**Daphnia magna APZ42_023582 – Protein SSUH2**

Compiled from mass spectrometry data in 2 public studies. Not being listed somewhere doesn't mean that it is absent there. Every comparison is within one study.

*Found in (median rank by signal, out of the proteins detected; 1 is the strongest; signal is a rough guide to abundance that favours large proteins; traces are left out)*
  gut  #550 of 5000 (1 study)
  whole organism  #1400 of 2300 (1 study)
  whole body  #2300 of 4400 (1 study)